Drosophila melanogaster Herc4 – HECT and RLD domain containing E3 ubiquitin ligase 4, isoform C

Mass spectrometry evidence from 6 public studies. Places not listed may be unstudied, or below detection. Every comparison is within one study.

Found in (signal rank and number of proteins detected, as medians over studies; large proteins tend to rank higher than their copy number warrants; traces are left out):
  head — #2000 of 5100 (2 studies, 1400 to 2500)
  prepupa — #2900 of 6900 (1 study)
  larva — #2600 of 5100 (2 studies, 2300 to 3000)
  testis — #3300 of 5700 (1 study)

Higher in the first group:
  dissected guts of adult male Drosophila melanogaster; P. entomophila infection (6 h) vs uninfected: 1.7× (n=5)
  dissected guts of adult male Drosophila melanogaster; P. entomophila infection (16 h) vs uninfected: 1.8× (n=5)
  dissected guts of adult female Drosophila melanogaster; P. entomophila infection (16 h) vs uninfected: 1.9× (n=5)